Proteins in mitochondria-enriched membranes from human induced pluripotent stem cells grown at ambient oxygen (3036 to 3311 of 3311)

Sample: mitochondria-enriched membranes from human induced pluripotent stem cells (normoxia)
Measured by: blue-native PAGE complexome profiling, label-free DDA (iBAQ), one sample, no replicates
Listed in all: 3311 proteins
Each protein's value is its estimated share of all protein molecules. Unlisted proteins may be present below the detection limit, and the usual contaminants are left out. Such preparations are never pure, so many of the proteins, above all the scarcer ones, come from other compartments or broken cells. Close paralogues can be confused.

| Rank | Gene | Description | Amount (ppm) | Annotated in |
| --- | --- | --- | --- | --- |
| 3036 | PDCD2L | Programmed cell death protein 2-like | 3.7 |  |
| 3037 | MRE11 | Double-strand break repair protein MRE11 | 3.7 | nucleus and chromosome |
| 3038 | STRIP1/STRIP2 | Striatin-interacting protein 1 | 3.7 | cytoplasm |
| 3039 | UBE2O | (E3-independent) E2 ubiquitin-conjugating enzyme | 3.7 | cytoplasm and nucleus |
| 3040 | SLC67A1 | Solute carrier family 67 member A1 | 3.6 | apical cell membrane |
| 3041 | LRIG2 | Leucine-rich repeats and immunoglobulin-like domains protein 2 | 3.6 | cell membrane and cytoplasm |
| 3042 | NAPRT | Nicotinate phosphoribosyltransferase | 3.6 | cytoplasm and cytosol |
| 3043 | PPP4R3A/PPP4R3B | Serine/threonine-protein phosphatase 4 regulatory subunit 3A | 3.6 | cytoplasm and cytoskeleton |
| 3044 | MANBA | Beta-mannosidase | 3.6 | lysosome |
| 3045 | DSP | Desmoplakin | 3.6 | cell junction and desmosome |
| 3046 | TMEM38B | Trimeric intracellular cation channel type B | 3.6 | endoplasmic reticulum |
| 3047 | NECTIN1 | Nectin-1 | 3.6 | cell membrane and cell junction |
| 3048 | DCPS | m7GpppX diphosphatase | 3.6 | cytoplasm and nucleus |
| 3049 | SNW1 | SNW domain-containing protein 1 | 3.6 | nucleus |
| 3050 | ROCK1 | Rho-associated protein kinase 1 | 3.6 | cytoplasm and cytoskeleton |
| 3051 | MAP4K4 | Mitogen-activated protein kinase kinase kinase kinase 4 | 3.6 | cytoplasm |
| 3052 | EML4 | Echinoderm microtubule-associated protein-like 4 | 3.5 | cytoplasm and cytoskeleton |
| 3053 | LGR4 | Leucine-rich repeat-containing G-protein coupled receptor 4 | 3.5 | cell membrane |
| 3054 | LMTK2 | Serine/threonine-protein kinase LMTK2 | 3.5 | membrane |
| 3055 | ATG4B | Cysteine protease ATG4B | 3.5 | cytoplasm and cytosol |
| 3056 | APPL1 | DCC-interacting protein 13-alpha | 3.5 | early endosome membrane and nucleus |
| 3057 | RBBP7 | Histone-binding protein RBBP7 | 3.5 | nucleus |
| 3058 | NEDD4L | E3 ubiquitin-protein ligase NEDD4-like | 3.4 | cytoplasm and Golgi |
| 3059 | GK2 | Glycerol kinase 2 | 3.4 | mitochondrion and cytoplasm |
| 3060 | MYH7 | Myosin-7 | 3.4 | cytoplasm and myofibril |
| 3061 | DYSF | Dysferlin | 3.4 | cell membrane and sarcolemma |
| 3062 | ACY1 | Aminoacylase-1 | 3.4 | cytoplasm |
| 3063 | CPPED1 | Serine/threonine-protein phosphatase CPPED1 | 3.4 | cytoplasm |
| 3064 | VPS4B/VPS4A/FIGNL1 | Vacuolar protein sorting-associated protein 4B | 3.4 | late endosome membrane |
| 3065 | RRP9 | U3 small nucleolar RNA-interacting protein 2 | 3.3 | nucleus and nucleolus |
| 3066 | PXMP4 | Peroxisomal membrane protein 4 | 3.3 | peroxisome |
| 3067 | TPRG1L | Tumor protein p63-regulated gene 1-like protein | 3.3 | cytoplasmic vesicle and secretory vesicle |
| 3068 | NUP62 | Nuclear pore glycoprotein p62 | 3.2 | nucleus and nuclear pore complex |
| 3069 | CRELD1 | Protein disulfide isomerase CRELD1 | 3.2 | membrane |
| 3070 | POGLUT2 | Protein O-glucosyltransferase 2 | 3.2 | endoplasmic reticulum |
| 3071 | TIPRL | TIP41-like protein | 3.2 | cytoplasm |
| 3072 | NDST1 | Bifunctional heparan sulfate N-deacetylase/N-sulfotransferase 1 | 3.2 | Golgi |
| 3073 | PEX6 | Peroxisomal ATPase PEX6 | 3.2 | cytoplasm and cytosol |
| 3074 | FKBP9 | Peptidyl-prolyl cis-trans isomerase FKBP9 | 3.2 | endoplasmic reticulum |
| 3075 | COL6A2 | Collagen alpha-2(VI) chain | 3.1 | secreted and extracellular space |
| 3076 | EXOSC9 | Exosome complex component RRP45 | 3.1 | cytoplasm and nucleus |
| 3077 | DHX36 | ATP-dependent DNA/RNA helicase DHX36 | 3.1 | nucleus and cytoplasm |
| 3078 | TYW1/TYW1B | S-adenosyl-L-methionine-dependent tRNA 4-demethylwyosine synthase TYW1 | 3.1 |  |
| 3079 | NUP50 | Nuclear pore complex protein Nup50 | 3.1 | nucleus and nuclear pore complex |
| 3080 | NAGPA | N-acetylglucosamine-1-phosphodiester alpha-N-acetylglucosaminidase | 3.1 | Golgi |
| 3081 | DDX42 | ATP-dependent RNA helicase DDX42 | 3.1 | cytoplasm and nucleus |
| 3082 | EFTUD2 | 116 kDa U5 small nuclear ribonucleoprotein component | 3.1 | nucleus |
| 3083 | SF3B2 | Splicing factor 3B subunit 2 | 3 | nucleus |
| 3084 | LCP1 | Plastin-2 | 3 | cytoplasm and cytoskeleton |
| 3085 | SOAT1 | Sterol O-acyltransferase 1 | 3 | endoplasmic reticulum |
| 3086 | SLK | STE20-like serine/threonine-protein kinase | 3 | cytoplasm |
| 3087 | ADAR | Double-stranded RNA-specific adenosine deaminase | 3 | cytoplasm and nucleus |
| 3088 | SLC30A6 | Zinc transporter 6 | 3 | Golgi |
| 3089 | GALM | Galactose mutarotase | 3 | cytoplasm |
| 3090 | CNOT10 | CCR4-NOT transcription complex subunit 10 | 2.9 | cytoplasm and nucleus |
| 3091 | SMPD4 | Sphingomyelin phosphodiesterase 4 | 2.9 | endoplasmic reticulum and Golgi |
| 3092 | DPP9 | Dipeptidyl peptidase 9 | 2.9 | cytoplasm and cytosol |
| 3093 | ARMH3 | Armadillo-like helical domain-containing protein 3 | 2.8 | Golgi and cytoplasm |
| 3094 | FBN3 | Fibrillin-3 | 2.8 | secreted and extracellular space |
| 3095 | ROCK2 | Rho-associated protein kinase 2 | 2.8 | cytoplasm and cell membrane |
| 3096 | SNX1 | Sorting nexin-1 | 2.7 | endosome membrane and Golgi |
| 3097 | EHHADH | Peroxisomal bifunctional enzyme | 2.7 | peroxisome |
| 3098 | IRGQ | Immunity-related GTPase family Q protein | 2.7 | lysosome and cytoplasmic vesicle |
| 3099 | IK | Protein Red | 2.7 | nucleus and nucleoplasm |
| 3100 | MAP7 | Ensconsin | 2.7 | cytoplasm and perinuclear region |
| 3101 | SAFB/SAFB2 | Scaffold attachment factor B1 | 2.7 | nucleus |
| 3102 | H6PD | GDH/6PGL endoplasmic bifunctional protein | 2.7 | endoplasmic reticulum |
| 3103 | IRF2BPL | Probable E3 ubiquitin-protein ligase IRF2BPL | 2.6 | nucleus |
| 3104 | AP2A2 | AP-2 complex subunit alpha-2 | 2.6 | cell membrane and membrane |
| 3105 | GOLGA4 | Golgin subfamily A member 4 | 2.6 | cytoplasm and Golgi |
| 3106 | ECHDC3 | Enoyl-CoA hydratase domain-containing protein 3, mitochondrial | 2.6 | mitochondrion |
| 3107 | SMC2 | Structural maintenance of chromosomes protein 2 | 2.6 | nucleus and cytoplasm |
| 3108 | C19orf47 | Uncharacterized protein C19orf47 | 2.6 |  |
| 3109 | LDLR | Low-density lipoprotein receptor | 2.6 | cell membrane and membrane |
| 3110 | UBA6 | Ubiquitin-like modifier-activating enzyme 6 | 2.6 |  |
| 3111 | PYGB | Glycogen phosphorylase, brain form | 2.6 |  |
| 3112 | ARFGAP2 | ADP-ribosylation factor GTPase-activating protein 2 | 2.5 | cytoplasm and Golgi |
| 3113 | POP1 | Ribonucleases P/MRP protein subunit POP1 | 2.5 | nucleus and nucleolus |
| 3114 | AMFR | E3 ubiquitin-protein ligase AMFR | 2.5 | endoplasmic reticulum |
| 3115 | UBE3A | Ubiquitin-protein ligase E3A | 2.5 | cytoplasm and nucleus |
| 3116 | WDFY2 | WD repeat and FYVE domain-containing protein 2 | 2.5 | endosome and early endosome |
| 3117 | POU5F1 | POU domain, class 5, transcription factor 1 | 2.5 | cytoplasm and nucleus |
| 3118 | LEMD3 | Inner nuclear membrane protein Man1 | 2.5 | nucleus |
| 3119 | SPTBN5 | Spectrin beta chain, non-erythrocytic 5 | 2.5 | cytoplasm and cytoskeleton |
| 3120 | FBLN1 | Fibulin-1 | 2.5 | secreted and extracellular space |
| 3121 | PMVK | Phosphomevalonate kinase | 2.4 | cytoplasm and cytosol |
| 3122 | C2CD5 | C2 domain-containing protein 5 | 2.4 | cytoplasmic vesicle membrane and cytoplasm |
| 3123 | CAPN5 | Calpain-5 | 2.4 |  |
| 3124 | DFFA | DNA fragmentation factor subunit alpha | 2.4 | cytoplasm |
| 3125 | PRPF6 | Pre-mRNA-processing factor 6 | 2.4 | nucleus and nucleoplasm |
| 3126 | LUZP1 | Leucine zipper protein 1 | 2.4 | cytoplasm and cytoskeleton |
| 3127 | FRAS1 | Extracellular matrix organizing protein FRAS1 | 2.4 | cell membrane |
| 3128 | FHL2 | Four and a half LIM domains protein 2 | 2.3 | cytoplasm and nucleus |
| 3129 | XPOT | Exportin-T | 2.3 | nucleus and cytoplasm |
| 3130 | WDR44 | WD repeat-containing protein 44 | 2.3 | cytoplasm and cytosol |
| 3131 | MKI67 | Proliferation marker protein Ki-67 | 2.3 | chromosome and nucleus |
| 3132 | LLGL1 | Lethal(2) giant larvae protein homolog 1 | 2.3 | early endosome membrane and Golgi |
| 3133 | SIN3A | Paired amphipathic helix protein Sin3a | 2.3 | nucleus and nucleolus |
| 3134 | SOX2 | Transcription factor SOX-2 | 2.2 | nucleus and cytoplasm |
| 3135 | GMPPB | Mannose-1-phosphate guanylyltransferase catalytic subunit beta | 2.2 | cytoplasm |
| 3136 | SAMHD1 | Deoxynucleoside triphosphate triphosphohydrolase SAMHD1 | 2.2 | nucleus and chromosome |
| 3137 | GBA2 | Non-lysosomal glucosylceramidase | 2.2 | endoplasmic reticulum and Golgi |
| 3138 | IPO4 | Importin-4 | 2.2 | cytoplasm and nucleus |
| 3139 | SNTB1 | Beta-1-syntrophin | 2.2 | cell membrane and sarcolemma |
| 3140 | PEX2 | Peroxisome biogenesis factor 2 | 2.2 | peroxisome |
| 3141 | CIP2A | Protein CIP2A | 2.2 | cytoplasm and chromosome |
| 3142 | SLC20A2 | Sodium-dependent phosphate transporter 2 | 2.2 | cell membrane and apical cell membrane |
| 3143 | MYH14 | Myosin-14 | 2.2 |  |
| 3144 | MPZL2 | Myelin protein zero-like protein 2 | 2.2 | membrane |
| 3145 | ZMYM4 | Zinc finger MYM-type protein 4 | 2.2 |  |
| 3146 | TCOF1 | Treacle protein | 2.1 | nucleus and nucleolus |
| 3147 | CERT1 | Ceramide transfer protein | 2.1 | cytoplasm and Golgi |
| 3148 | ATP9B | Probable phospholipid-transporting ATPase IIB | 2.1 | Golgi |
| 3149 | POLR1B | DNA-directed RNA polymerase I subunit RPA2 | 2.1 | nucleus and nucleolus |
| 3150 | SKIC2 | Superkiller complex protein 2 | 2.1 | nucleus and cytoplasm |
| 3151 | DCAF8 | DDB1- and CUL4-associated factor 8 | 2.1 | nucleus and cytoplasm |
| 3152 | ZFYVE19 | Abscission/NoCut checkpoint regulator | 2.1 | cytoplasm and cytoskeleton |
| 3153 | MYBBP1A | Myb-binding protein 1A | 2.1 | cytoplasm and nucleus |
| 3154 | USP39 | Ubiquitin carboxyl-terminal hydrolase 39 | 2.1 | nucleus |
| 3155 | XPO4 | Exportin-4 | 2.1 | cytoplasm and nucleus |
| 3156 | PPP1R12A | Protein phosphatase 1 regulatory subunit 12A | 2 | cytoplasm and cytoskeleton |
| 3157 | CIAO2A | Cytosolic iron-sulfur assembly component 2A | 2 | cytoplasm |
| 3158 | ALAS1 | 5-aminolevulinate synthase, non-specific, mitochondrial | 2 | mitochondrion |
| 3159 | COG6 | Conserved oligomeric Golgi complex subunit 6 | 2 | Golgi |
| 3160 | RNGTT | mRNA-capping enzyme | 2 | nucleus |
| 3161 | USP11 | Ubiquitin carboxyl-terminal hydrolase 11 | 2 | nucleus and cytoplasm |
| 3162 | SMARCA4 | SWI/SNF-related matrix-associated actin-dependent regulator of chromatin subfamily A member 4 | 2 | nucleus |
| 3163 | RAP1GDS1 | Rap1 GTPase-GDP dissociation stimulator 1 | 2 | cytoplasm and cytosol |
| 3164 | SCRIB | Protein scribble homolog | 2 | cell membrane and cell junction |
| 3165 | CAMKV | CaM kinase-like vesicle-associated protein | 1.9 | cell membrane and cytoplasmic vesicle membrane |
| 3166 | EPHB2 | Ephrin type-B receptor 2 | 1.9 | cell membrane and cell projection |
| 3167 | CNNM4 | Metal transporter CNNM4 | 1.9 | cell membrane |
| 3168 | RNF114 | E3 ubiquitin-protein ligase RNF114 | 1.9 | cytoplasm and nucleus |
| 3169 | FARP1 | FERM, ARHGEF and pleckstrin domain-containing protein 1 | 1.9 | cell membrane and synapse |
| 3170 | CACNA2D2 | Voltage-dependent calcium channel subunit alpha-2/delta-2 | 1.9 | membrane |
| 3171 | CUL2 | Cullin-2 | 1.9 | nucleus |
| 3172 | BUD31 | Protein BUD31 homolog | 1.9 | nucleus |
| 3173 | NELFB | Negative elongation factor B | 1.9 | nucleus |
| 3174 | GNA14 | Guanine nucleotide-binding protein subunit alpha-14 | 1.8 |  |
| 3175 | GUSB | Beta-glucuronidase | 1.8 | lysosome |
| 3176 | THRAP3 | Thyroid hormone receptor-associated protein 3 | 1.8 | nucleus and nucleoplasm |
| 3177 | OMA1 | Metalloendopeptidase OMA1, mitochondrial | 1.8 | mitochondrion |
| 3178 | MPDZ | Multiple PDZ domain protein | 1.8 | cell membrane and apical cell membrane |
| 3179 | POLR2A | DNA-directed RNA polymerase II subunit RPB1 | 1.8 | nucleus and cytoplasm |
| 3180 | BLTP2 | Bridge-like lipid transfer protein family member 2 | 1.8 | cell membrane and endoplasmic reticulum |
| 3181 | EXOSC8 | Exosome complex component RRP43 | 1.8 | cytoplasm and nucleus |
| 3182 | ALDH16A1 | Aldehyde dehydrogenase family 16 member A1 | 1.7 |  |
| 3183 | FBXO22 | F-box only protein 22 | 1.7 | cytoplasm and nucleus |
| 3184 | GPN1 | GPN-loop GTPase 1 | 1.7 | cytoplasm and nucleus |
| 3185 | SLC12A6 | Solute carrier family 12 member 6 | 1.7 | cell membrane and basolateral cell membrane |
| 3186 | MEGF8 | Multiple epidermal growth factor-like domains protein 8 | 1.7 | membrane |
| 3187 | TBL3 | Transducin beta-like protein 3 | 1.7 | nucleus and nucleolus |
| 3188 | PWP2 | Periodic tryptophan protein 2 homolog | 1.7 | nucleus and nucleolus |
| 3189 | RDX | Radixin | 1.7 | cell membrane and cytoplasm |
| 3190 | TRIP6 | Thyroid receptor-interacting protein 6 | 1.6 | cytoplasm and cytoskeleton |
| 3191 | PSMB8 | Proteasome subunit beta type-8 | 1.6 | cytoplasm and nucleus |
| 3192 | SNX9 | Sorting nexin-9 | 1.6 | cytoplasmic vesicle membrane and cell membrane |
| 3193 | NUP88 | Nuclear pore complex protein Nup88 | 1.6 | nucleus and nuclear pore complex |
| 3194 | PRKAR2B | cAMP-dependent protein kinase type II-beta regulatory subunit | 1.6 | cytoplasm and cell membrane |
| 3195 | APOBEC3C | DNA dC->dU-editing enzyme APOBEC-3C | 1.6 | nucleus and cytoplasm |
| 3196 | NEMF | Ribosome quality control complex subunit NEMF | 1.6 | cytoplasm and cytosol |
| 3197 | DDX50 | ATP-dependent RNA helicase DDX50 | 1.6 | nucleus and nucleolus |
| 3198 | BRWD1 | Bromodomain and WD repeat-containing protein 1 | 1.6 | cytoplasm and nucleus |
| 3199 | CLCN6 | H(+)/Cl(-) exchange transporter 6 | 1.5 | late endosome membrane |
| 3200 | TRAPPC8 | Trafficking protein particle complex subunit 8 | 1.5 | Golgi |
| 3201 | CCNB2 | G2/mitotic-specific cyclin-B2 | 1.5 |  |
| 3202 | ME1 | NADP-dependent malic enzyme | 1.5 | cytoplasm |
| 3203 | DPY30 | Protein dpy-30 homolog | 1.5 | nucleus and Golgi |
| 3204 | KIF1A | Kinesin-like protein KIF1A | 1.5 | cytoplasm and cytoskeleton |
| 3205 | GEMIN4 | Gem-associated protein 4 | 1.4 | cytoplasm and nucleus |
| 3206 | TPX2 | Targeting protein for Xklp2 | 1.4 | nucleus and cytoplasm |
| 3207 | ICAM1 | Intercellular adhesion molecule 1 | 1.4 | membrane |
| 3208 | TMEM135 | Transmembrane protein 135 | 1.4 | mitochondrion and peroxisome |
| 3209 | GTPBP1 | GTP-binding protein 1 | 1.4 | cytoplasm |
| 3210 | DLG3 | Disks large homolog 3 | 1.4 |  |
| 3211 | ANPEP | Aminopeptidase N | 1.4 | cell membrane |
| 3212 | SPAG9 | C-Jun-amino-terminal kinase-interacting protein 4 | 1.4 | cytoplasm and perinuclear region |
| 3213 | POLD1 | DNA polymerase delta catalytic subunit | 1.4 | nucleus |
| 3214 | PPFIA1 | Liprin-alpha-1 | 1.4 | cytoplasm and cell cortex |
| 3215 | KIF20B | Kinesin-like protein KIF20B | 1.4 | nucleus and cytoplasm |
| 3216 | SIGIRR | Single Ig IL-1-related receptor | 1.3 | membrane |
| 3217 | PIGO | GPI ethanolamine phosphate transferase 3, catalytic subunit | 1.3 | endoplasmic reticulum |
| 3218 | ELP2 | Elongator complex protein 2 | 1.3 | cytoplasm and nucleus |
| 3219 | PI4K2B | Phosphatidylinositol 4-kinase type 2-beta | 1.3 | cytoplasm and cytosol |
| 3220 | NIBAN1 | Protein Niban 1 | 1.3 | cytoplasm and membrane |
| 3221 | NAA25 | N-alpha-acetyltransferase 25, NatB auxiliary subunit | 1.2 | cytoplasm |
| 3222 | RAI14 | Ankycorbin | 1.2 | cytoplasm and cytoskeleton |
| 3223 | PLXNA1 | Plexin-A1 | 1.2 | cell membrane |
| 3224 | RAB32 | Ras-related protein Rab-32 | 1.2 | mitochondrion and cytoplasmic vesicle |
| 3225 | UTP18 | U3 small nucleolar RNA-associated protein 18 homolog | 1.2 | nucleus and nucleolus |
| 3226 | APBB2 | Amyloid beta precursor protein binding family B member 2 | 1.2 | endoplasmic reticulum and Golgi |
| 3227 | PGS1 | CDP-diacylglycerol--glycerol-3-phosphate 3-phosphatidyltransferase, mitochondrial | 1.1 | mitochondrion |
| 3228 | NOTCH3 | Neurogenic locus notch homolog protein 3 | 1.1 | cell membrane and nucleus |
| 3229 | DCTN4 | Dynactin subunit 4 | 1.1 | cytoplasm and cytoskeleton |
| 3230 | MYO18A | Unconventional myosin-XVIIIa | 1.1 | Golgi and cytoplasm |
| 3231 | NID1 | Nidogen-1 | 1.1 | secreted and extracellular space |
| 3232 | CNTN1 | Contactin-1 | 1.1 | cell membrane |
| 3233 | PTPN23 | Tyrosine-protein phosphatase non-receptor type 23 | 1.1 | nucleus and cytoplasm |
| 3234 | FAM174B | Membrane protein FAM174B | 1.1 | cell membrane and Golgi |
| 3235 | WDR3 | WD repeat-containing protein 3 | 1.1 | nucleus and nucleolus |
| 3236 | HEATR1 | HEAT repeat-containing protein 1 | 1 | nucleus and nucleolus |
| 3237 | MYO1B | Unconventional myosin-Ib | 1 |  |
| 3238 | LAMA2 | Laminin subunit alpha-2 | 1 | secreted and extracellular space |
| 3239 | ITGB4 | Integrin beta-4 | 1 | cell membrane and cell junction |
| 3240 | OGFOD3 | 2-oxoglutarate and iron-dependent oxygenase domain-containing protein 3 | 1 | membrane |
| 3241 | ATP13A2 | Polyamine-transporting ATPase 13A2 | 1 | lysosome and late endosome membrane |
| 3242 | FAT1 | Protocadherin Fat 1 | 1 | cell membrane and nucleus |
| 3243 | RSPRY1 | RING finger and SPRY domain-containing protein 1 | 1 | secreted |
| 3244 | SUCO | SUN domain-containing ossification factor | 1 | rough endoplasmic reticulum membrane |
| 3245 | EIF2AK4 | eIF-2-alpha kinase GCN2 | 1 | cytoplasm |
| 3246 | HSPG2 | Basement membrane-specific heparan sulfate proteoglycan core protein | 1 | secreted and extracellular space |
| 3247 | DERPC | Decreased expression in renal and prostate cancer protein | 1 | nucleus |
| 3248 | LRP8 | Low-density lipoprotein receptor-related protein 8 | 1 | cell membrane and secreted |
| 3249 | TRAPPC11 | Trafficking protein particle complex subunit 11 | 0.98 | Golgi |
| 3250 | DNAH3 | Dynein axonemal heavy chain 3 | 0.98 | cytoplasm and cytoskeleton |
| 3251 | LRP2 | Low-density lipoprotein receptor-related protein 2 | 0.98 | apical cell membrane and endosome lumen |
| 3252 | ALDH1L2 | Mitochondrial 10-formyltetrahydrofolate dehydrogenase | 0.93 | mitochondrion |
| 3253 | POLDIP3 | Polymerase delta-interacting protein 3 | 0.91 | nucleus and cytoplasm |
| 3254 | ABAT | 4-aminobutyrate aminotransferase, mitochondrial | 0.91 | mitochondrion |
| 3255 | TLN2 | Talin-2 | 0.9 | cytoplasm and cell junction |
| 3256 | CLASP1 | CLIP-associating protein 1 | 0.89 | cytoplasm and cytoskeleton |
| 3257 | CREBBP/EP300 | CREB-binding protein | 0.89 | cytoplasm and nucleus |
| 3258 | SYNE2 | Nesprin-2 | 0.88 | nucleus and sarcoplasmic reticulum membrane |
| 3259 | CTTNBP2NL | CTTNBP2 N-terminal-like protein | 0.87 | cell projection and lamellipodium |
| 3260 | PCM1 | Pericentriolar material 1 protein | 0.86 | cytoplasm and cytoskeleton |
| 3261 | CARD11 | Caspase recruitment domain-containing protein 11 | 0.85 | cytoplasm and membrane raft |
| 3262 | FLII | Protein flightless-1 homolog | 0.83 | nucleus and cytoplasm |
| 3263 | ITGA9 | Integrin alpha-9 | 0.81 | membrane |
| 3264 | PSME4 | Proteasome activator complex subunit 4 | 0.81 | cytoplasm and cytosol |
| 3265 | PTPRA/PTPRE | Receptor-type tyrosine-protein phosphatase alpha | 0.81 | cell membrane and cell junction |
| 3266 | XPR1 | Solute carrier family 53 member 1 | 0.8 | cell membrane |
| 3267 | KDR | Vascular endothelial growth factor receptor 2 | 0.79 | cell junction and endoplasmic reticulum |
| 3268 | LPCAT4 | Lysophospholipid acyltransferase LPCAT4 | 0.79 | endoplasmic reticulum |
| 3269 | ARIH2 | E3 ubiquitin-protein ligase ARIH2 | 0.78 | nucleus and cytoplasm |
| 3270 | ARAP1 | Arf-GAP with Rho-GAP domain, ANK repeat and PH domain-containing protein 1 | 0.77 | cytoplasm and Golgi |
| 3271 | STRN3 | Striatin-3 | 0.75 | cytoplasm and membrane |
| 3272 | NOS3 | Nitric oxide synthase 3 | 0.72 | cell membrane and membrane |
| 3273 | LLGL2 | LLGL scribble cell polarity complex component 2 | 0.69 | cytoplasm |
| 3274 | SKIC3 | Superkiller complex protein 3 | 0.66 | cytoplasm and nucleus |
| 3275 | CCDC88A | Girdin | 0.61 | cell membrane and cytoplasm |
| 3276 | PLXND1 | Plexin-D1 | 0.61 | cell membrane and cell projection |
| 3277 | RYR3 | Ryanodine receptor 3 | 0.61 | sarcoplasmic reticulum membrane |
| 3278 | TRIP12 | E3 ubiquitin-protein ligase TRIP12 | 0.59 | nucleus and nucleoplasm |
| 3279 | MYH1/MYH4/MYH3 | Myosin-1 | 0.59 | cytoplasm and myofibril |
| 3280 | USP15/USP4 | Ubiquitin carboxyl-terminal hydrolase 15 | 0.57 | cytoplasm and nucleus |
| 3281 | CFAP91 | Cilia- and flagella-associated protein 91 | 0.57 | mitochondrion and cytoplasm |
| 3282 | POLR1A | DNA-directed RNA polymerase I subunit RPA1 | 0.57 | nucleus and nucleolus |
| 3283 | PIK3C2A | Phosphatidylinositol 4-phosphate 3-kinase C2 domain-containing subunit alpha | 0.55 | cell membrane and cytoplasmic vesicle |
| 3284 | WDR75 | WD repeat-containing protein 75 | 0.5 | nucleus and nucleolus |
| 3285 | TCHH | Trichohyalin | 0.46 |  |
| 3286 | BOP1 | Ribosome biogenesis protein BOP1 | 0.45 | nucleus and nucleolus |
| 3287 | ANK3 | Ankyrin-3 | 0.44 | cytoplasm and cytoskeleton |
| 3288 | MAN2B1 | Lysosomal alpha-mannosidase | 0.43 | lysosome |
| 3289 | BTN2A1/BTN2A2 | Butyrophilin subfamily 2 member A1 | 0.43 | membrane |
| 3290 | VGF | Neurosecretory protein VGF | 0.41 | secreted and cytoplasmic vesicle |
| 3291 | GTF3C1 | General transcription factor 3C polypeptide 1 | 0.41 | nucleus |
| 3292 | SRRM1 | Serine/arginine repetitive matrix protein 1 | 0.36 | nucleus |
| 3293 | IBA57 | Iron-sulfur cluster assembly factor IBA57, mitochondrial | 0.35 | mitochondrion |
| 3294 | RBM12 | RNA-binding protein 12 | 0.3 | nucleus |
| 3295 | AHNAK | Neuroblast differentiation-associated protein AHNAK | 0.28 | nucleus |
| 3296 | ADGRV1 | Adhesion G-protein coupled receptor V1 | 0.27 | cell membrane and cell projection |
| 3297 | SERINC3 | Serine incorporator 3 | 0.27 | cell membrane and Golgi |
| 3298 | PAM | Peptidyl-glycine alpha-amidating monooxygenase | 0.24 | cytoplasmic vesicle and secretory vesicle membrane |
| 3299 | UBR5 | E3 ubiquitin-protein ligase UBR5 | 0.2 | nucleus and cytoplasm |
| 3300 | TRRAP | Transformation/transcription domain-associated protein | 0.19 | nucleus |
| 3301 | COL7A1 | Collagen alpha-1(VII) chain | 0.19 | secreted and extracellular space |
| 3302 | CRB2 | Protein crumbs homolog 2 | 0.16 | apical cell membrane and cytoplasm |
| 3303 | VPS13C | Intermembrane lipid transfer protein VPS13C | 0.15 | mitochondrion and lipid droplet |
| 3304 | DST | Dystonin | 0.14 | cytoplasm and cytoskeleton |
| 3305 | ARHGEF2 | Rho guanine nucleotide exchange factor 2 | 0.11 | cytoplasm and cytoskeleton |
| 3306 | GOLGA3 | Golgin subfamily A member 3 | 0.095 | cytoplasm and Golgi |
| 3307 | WDR82 | WD repeat-containing protein 82 | 0.093 | nucleus and chromosome |
| 3308 | TMEM131 | Transmembrane protein 131 | 0.092 | membrane |
| 3309 | COL1A2 | Collagen alpha-2(I) chain | 0.072 | secreted and extracellular space |
| 3310 | NPTX1 | Neuronal pentraxin-1 | 0.043 | secreted and cytoplasmic vesicle |
| 3311 | TTN | Titin | 0.035 | cytoplasm and nucleus |